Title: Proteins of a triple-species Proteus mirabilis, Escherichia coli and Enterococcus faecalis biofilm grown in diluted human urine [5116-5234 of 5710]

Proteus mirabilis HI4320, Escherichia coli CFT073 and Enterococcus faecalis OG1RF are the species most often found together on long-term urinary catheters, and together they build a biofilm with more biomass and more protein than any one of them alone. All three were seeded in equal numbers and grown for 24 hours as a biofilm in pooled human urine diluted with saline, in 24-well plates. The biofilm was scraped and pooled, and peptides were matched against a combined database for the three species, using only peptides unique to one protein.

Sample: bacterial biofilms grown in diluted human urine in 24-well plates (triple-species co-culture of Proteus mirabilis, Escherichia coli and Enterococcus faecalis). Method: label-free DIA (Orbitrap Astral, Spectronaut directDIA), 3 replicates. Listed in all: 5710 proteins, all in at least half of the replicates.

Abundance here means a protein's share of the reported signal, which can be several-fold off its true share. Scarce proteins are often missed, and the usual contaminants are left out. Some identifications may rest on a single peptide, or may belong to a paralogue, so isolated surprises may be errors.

rank,gene_or_accession,description,organism,share (ppm),found_in
5116,WP_000196712.1,sugar kinase,,5.6,2/3
5117,rsmJ,Ribosomal RNA small subunit methyltransferase J,Proteus mirabilis,5.6,3/3
5118,WP_012367668.1,LysR family transcriptional regulator,,5.6,3/3
5119,WP_004242963.1,molecular chaperone,,5.6,3/3
5120,WP_000066490.1,cold shock protein CspG,,5.5,2/3
5121,WP_012368903.1,type II toxin-antitoxin system RelE/ParE family toxin,,5.5,3/3
5122,WP_000396047.1,DNA/RNA nuclease SfsA,,5.5,3/3
5123,WP_004244297.1,MFS transporter,,5.5,3/3
5124,WP_000140506.1,recombination regulator RecX,,5.5,3/3
5125,WP_000121468.1,"NADPH-dependent 2,4-dienoyl-CoA reductase",,5.5,3/3
5126,WP_001125431.1,type II toxin-antitoxin system serine/threonine protein kinase toxin HipA,,5.5,2/3
5127,WP_012368052.1,hypothetical protein,,5.5,3/3
5128,WP_012367884.1,ATP-dependent DNA helicase,,5.5,3/3
5129,WP_002366143.1,VanZ family protein,,5.5,3/3
5130,WP_004242959.1,TolC family protein,,5.5,3/3
5131,WP_004249427.1,DksA/TraR family C4-type zinc finger protein,,5.5,3/3
5132,WP_004245520.1,hypothetical protein,,5.5,3/3
5133,WP_000558456.1,,,5.5,3/3
5134,WP_004247964.1,DUF1778 domain-containing protein,,5.5,3/3
5135,WP_004249454.1,bestrophin family ion channel,,5.5,3/3
5136,WP_000625658.1,cell division protein FtsL,,5.5,3/3
5137,WP_012368372.1,hypothetical protein,,5.5,3/3
5138,WP_001304588.1,F1C fimbrial protein subunit FocH,,5.5,3/3
5139,WP_001226476.1,patatin-like phospholipase RssA,,5.4,3/3
5140,WP_011076428.1,zinc ABC transporter substrate-binding protein ZnuA,,5.4,3/3
5141,mnmC,tRNA 5-methylaminomethyl-2-thiouridine biosynthesis bifunctional protein MnmC,Escherichia coli,5.4,3/3
5142,WP_036976749.1,HK97-gp10 family putative phage morphogenesis protein,,5.4,3/3
5143,WP_012368556.1,,,5.4,3/3
5144,WP_012367647.1,helix-turn-helix transcriptional regulator,,5.4,3/3
5145,WP_000122674.1,formate hydrogenlyase transcriptional activator FlhA,,5.4,3/3
5146,WP_012367722.1,,,5.4,3/3
5147,WP_012367923.1,,,5.4,3/3
5148,WP_001304864.1,reactive chlorine-specific transcriptional regulator RclR,,5.4,3/3
5149,WP_002407656.1,flavodoxin,,5.4,3/3
5150,WP_014524999.1,MIP family channel protein,,5.4,3/3
5151,WP_004246731.1,ABC transporter ATP-binding protein,,5.3,3/3
5152,WP_001443076.1,GDP-mannose mannosyl hydrolase,,5.3,3/3
5153,WP_004248209.1,fimbrial protein,,5.3,3/3
5154,WP_012368581.1,,,5.3,3/3
5155,WP_012367995.1,phosphate starvation-inducible protein PhoH,,5.3,3/3
5156,WP_001256201.1,SmdB family multidrug efflux ABC transporter permease/ATP-binding protein,,5.3,3/3
5157,WP_000266197.1,IS200/IS605-like element ISEc41 family transposase,,5.3,3/3
5158,WP_012367842.1,PefC/AfrB family outer membrane usher protein,,5.3,3/3
5159,WP_000029464.1,vitamin B12 ABC transporter ATP-binding protein BtuD,,5.3,3/3
5160,WP_012368463.1,DUF4056 domain-containing protein,,5.3,3/3
5161,WP_004244124.1,cell division protein FtsL,,5.3,3/3
5162,WP_004243712.1,terminus macrodomain insulation protein YfbV,,5.3,3/3
5163,WP_001050960.1,UDP-N-acetylglucosamine--undecaprenyl-phosphate N-acetylglucosaminephosphotransferase,,5.3,3/3
5164,WP_012367945.1,,,5.3,3/3
5165,WP_004243229.1,oligopeptide ABC transporter permease OppC,,5.3,3/3
5166,WP_000194414.1,cysteine hydrolase,,5.3,2/3
5167,WP_000075386.1,LacI family DNA-binding transcriptional regulator,,5.3,3/3
5168,WP_072202028.1,,,5.3,3/3
5169,sfsA,Sugar fermentation stimulation protein homolog,Proteus mirabilis,5.3,3/3
5170,WP_000182341.1,NADH-dependent flavin oxidoreductase,,5.2,3/3
5171,WP_000516891.1,helix-turn-helix transcriptional regulator,,5.2,2/3
5172,WP_001295532.1,cell division protein FtsW,,5.2,3/3
5173,thiM,Hydroxyethylthiazole kinase,Escherichia coli,5.2,3/3
5174,WP_004243510.1,flagellar motor switch protein FliG,,5.2,3/3
5175,WP_001158035.1,DnaA initiator-associating protein DiaA,,5.2,3/3
5176,WP_012367961.1,,,5.2,3/3
5177,WP_004248424.1,sulfate/thiosulfate ABC transporter ATP-binding protein CysA,,5.2,3/3
5178,WP_000769942.1,ethanolamine ammonia-lyase subunit alpha,,5.2,3/3
5179,cyaA,Adenylate cyclase,Escherichia coli,5.2,3/3
5180,WP_000356397.1,NadS family protein,,5.2,3/3
5181,WP_000213028.1,DMSO reductase like molybdoenzyme iron-sulfur subunit YnfG,,5.2,3/3
5182,rluA,Dual-specificity RNA pseudouridine synthase RluA,Escherichia coli,5.2,3/3
5183,WP_002356487.1,RluA family pseudouridine synthase,,5.2,3/3
5184,WP_001129782.1,LacI family DNA-binding transcriptional regulator,,5.1,3/3
5185,mdtA,Multidrug resistance protein MdtA,Escherichia coli,5.1,3/3
5186,WP_004246651.1,ribosome-associated heat shock protein Hsp15,,5.1,2/3
5187,WP_002358371.1,AbrB/MazE/SpoVT family DNA-binding domain-containing protein,,5.1,3/3
5188,WP_001537828.1,enhanced serine sensitivity protein SseB,,5.1,3/3
5189,WP_012367729.1,,,5.1,3/3
5190,WP_004249166.1,amino acid permease,,5.1,3/3
5191,WP_001295329.1,proline-specific permease ProY,,5.1,3/3
5192,WP_012368067.1,tetrathionate reductase subunit TtrA,,5.1,3/3
5193,WP_012368383.1,,,5.1,3/3
5194,WP_159048551.1,,,5.1,3/3
5195,WP_012368258.1,chondroitinase family polysaccharide lyase,,5.1,3/3
5196,WP_004249304.1,DUF6088 family protein,,5.1,3/3
5197,WP_001200890.1,FUSC family protein,,5,3/3
5198,WP_000111854.1,acyl-CoA synthetase FdrA,,5,3/3
5199,WP_000065950.1,amino acid permease,,5,3/3
5200,WP_004244914.1,carboxymuconolactone decarboxylase family protein,,5,2/3
5201,WP_000277856.1,polysaccharide deacetylase family protein,,5,3/3
5202,WP_004247224.1,outer membrane protein OmpK,,5,3/3
5203,WP_001293111.1,,,5,3/3
5204,WP_004246773.1,phosphopantetheine-binding protein,,5,3/3
5205,WP_001113641.1,nitrate/nitrite response regulator protein NarP,,5,3/3
5206,WP_004245652.1,ribosomal protein S18-alanine N-acetyltransferase,,5,3/3
5207,WP_004250064.1,putative transporter,,5,3/3
5208,WP_000017694.1,Ni/Fe-hydrogenase cytochrome b subunit,,5,3/3
5209,WP_000357981.1,alcohol dehydrogenase catalytic domain-containing protein,,5,3/3
5210,WP_004246079.1,MFS transporter,,5,3/3
5211,WP_001304809.1,sensor histidine kinase DpiB,,5,3/3
5212,WP_002357425.1,phosphate ABC transporter substrate-binding protein PstS family protein,,4.9,3/3
5213,WP_012368572.1,,,4.9,3/3
5214,WP_012367954.1,,,4.9,3/3
5215,WP_012367630.1,hypothetical protein,,4.9,3/3
5216,WP_001304405.1,L-Ala-D/L-Glu epimerase,,4.9,3/3
5217,WP_001007730.1,YheV family putative zinc ribbon protein,,4.9,3/3
5218,WP_000820734.1,sulfurtransferase complex subunit TusC,,4.9,3/3
5219,WP_001138043.1,30S ribosomal protein S7,,4.9,3/3
5220,WP_000019802.1,cytochrome o ubiquinol oxidase subunit IV,,4.9,3/3
5221,WP_004245174.1,selenium metabolism membrane protein YedE/FdhT,,4.9,3/3
5222,WP_002355251.1,MFS transporter,,4.9,3/3
5223,WP_000790504.1,sulfurtransferase-like selenium metabolism protein YedF,,4.9,3/3
5224,WP_012368610.1,TIGR03364 family FAD-dependent oxidoreductase,,4.9,3/3
5225,WP_000589066.1,SoxR-reducing system protein RseC,,4.9,3/3
5226,WP_014524988.1,,,4.8,3/3
5227,WP_004246870.1,aminodeoxychorismate synthase component II,,4.8,2/3
5228,WP_000736044.1,8-oxo-dGTP diphosphatase MutT,,4.8,3/3
5229,WP_012368735.1,ABC transporter permease,,4.8,3/3
5230,WP_011076734.1,"formate dehydrogenase H subunit alpha, selenocysteine-containing",,4.8,3/3
5231,WP_002358159.1,PucR family transcriptional regulator,,4.8,3/3
5232,higB,mRNA interferase HigB,Escherichia coli,4.8,3/3
5233,WP_032140825.1,HlyC/CorC family transporter,,4.8,3/3
5234,WP_000824435.1,disulfide interchange protein DsbE,,4.8,3/3